== PP_0085 DUF883 domain-containing protein, Pseudomonas putida ==

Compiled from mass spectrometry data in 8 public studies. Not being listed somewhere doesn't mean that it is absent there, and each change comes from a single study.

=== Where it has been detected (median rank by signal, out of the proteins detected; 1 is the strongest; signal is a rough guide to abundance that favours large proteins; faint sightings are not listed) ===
cultured cells | rank 750 of 1900 (5 studies, 390 to 1300)

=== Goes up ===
L-malate added to D-alanine vs D-alanine alone [engineered Pseudomonas putida KT2440 strain grown in M9 minimal medium]: 3.7x (n=3)
isoprenol vs no isoprenol [Pseudomonas putida KT2440 strain HGL0640 cultured in M9 glucose medium]: 2.1x (n=3)
2 g/L isoprenol vs glucose [Pseudomonas putida KT2440 wild-type cells carrying plasmid pTE518]: 2.8x (n=2)
24 h vs 8 h in deepwell plates [Pseudomonas putida KT2440 engineered strain 2595]: 3.8x (n=3)
48 h vs 8 h in deepwell plates [Pseudomonas putida KT2440 engineered strain 2595]: 3.7x (n=3)
24 h vs 8 h in tubes [Pseudomonas putida KT2440 engineered strain 2595]: 2.1x (n=3)
48 h vs 8 h in tubes [Pseudomonas putida KT2440 engineered strain 2595]: 6x (n=3)
CRISPRi PP_0368+PP_0751+PP_4189 vs control strain [Pseudomonas putida KT2440 CRISPRi strains engineered for isoprenol production]: 2.2x (n=3)
0.2 mM NaF vs no NaF in crcB deletion [Pseudomonas putida KT2440 cells in early exponential growth]: 4.2x (n=3)

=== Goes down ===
p-coumarate added to D-alanine and L-malate vs D-alanine and L-malate alone [engineered Pseudomonas putida KT2440 strain grown in M9 minimal medium]: 4x (n=3)
CRISPRi of PP_0813, PP_0815, PP_1317 vs control strain [Pseudomonas putida KT2440 isoprenol-producing CRISPRi strains]: 2.9x (n=3)
CRISPRi PP_0368/PP_0528 array vs control strain [Pseudomonas putida KT2440 cultures carrying CRISPRi gRNA arrays]: quantified only in control (n=3)
CRISPRi PP_0368+PP_0437 vs control strain [Pseudomonas putida KT2440 CRISPRi strains engineered for isoprenol production]: 2.2x (n=3)
CRISPRi PP_0368+PP_0812+PP_0813+PP_0815 vs control strain [Pseudomonas putida KT2440 CRISPRi strains engineered for isoprenol production]: quantified only in control (n=3)
CRISPRi PP_0368+PP_0812+PP_0815+PP_2136 vs control strain [Pseudomonas putida KT2440 CRISPRi strains engineered for isoprenol production]: 2.6x (n=3)
CRISPRi PP_0368+PP_0812+PP_4189 vs control strain [Pseudomonas putida KT2440 CRISPRi strains engineered for isoprenol production]: 3.7x (n=3); this study has 4 more such comparisons